Title: eIF2alpha, Eukaryotic translation initiation factor 2 subunit 1 in Drosophila melanogaster

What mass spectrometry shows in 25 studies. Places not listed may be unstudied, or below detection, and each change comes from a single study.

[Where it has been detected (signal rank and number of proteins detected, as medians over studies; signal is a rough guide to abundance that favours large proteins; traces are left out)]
- S2R+ cells — no. 160 of 4200 (1 study)
- prepupa — no. 300 of 6900 (1 study)
- preblastoderm embryo extract — no. 260 of 2500 (1 study)
- larva — no. 390 of 5100 (2 studies, 230 to 560)
- S2 cells (Drosophila melanogaster with Cricket paralysis virus) — no. 230 of 1400 (1 study)
- S2 cells — no. 230 of 1400 (1 study)
- testis — no. 680 of 5700 (1 study)
- embryo — no. 400 of 1600 (1 study)
- male accessory gland — no. 390 of 1500 (1 study)
- flight muscle — no. 530 of 2200 (1 study)
- head — no. 830 of 4600 (4 studies, 240 to 1400)
- whole body — no. 710 of 3100 (3 studies, 320 to 760)
- midgut — no. 590 of 1400 (3 studies, 450 to 660)
- trachea — no. 460 of 700 (1 study)
- female reproductive tract — no. 850 of 1700 (1 study)

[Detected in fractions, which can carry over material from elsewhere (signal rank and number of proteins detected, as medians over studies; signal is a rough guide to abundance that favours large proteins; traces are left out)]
- L2-4 cells, chromatin — no. 87 of 3400 (1 study)
- L2-4 cells, final pellet — no. 180 of 3300 (1 study)
- ovarian somatic cells, chromatin — no. 98 of 690 (1 study)
- L2-4 cells, soluble nuclear extract — no. 250 of 3800 (1 study)
- L2-4 cells, membranes — no. 290 of 3900 (1 study)
- L2-4 cells, cytoplasm — no. 280 of 3300 (1 study)
- S2 cells, lipid droplets — no. 360 of 4100 (1 study)
- embryo, nucleus — no. 520 of 3600 (1 study)
- brain, mitochondria — no. 450 of 2000 (1 study)
- Kc167 cells, nucleus — no. 790 of 3600 (1 study)

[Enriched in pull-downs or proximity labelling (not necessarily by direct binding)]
- anti-GFP pull-downs from ovaries of transgenic Drosophila melanogaster flies; Hrp48-GFP pull-down vs GFP alone: quantified only in Hrp48 (n=3)
- anti-GFP pull-downs from ovaries of transgenic Drosophila melanogaster flies; Nanos-GFP pull-down vs GFP alone: quantified only in Nanos (n=3)
- anti-GFP pull-downs from ovaries of transgenic Drosophila melanogaster flies; Vasa-GFP pull-down vs GFP alone: quantified only in Vasa (n=3)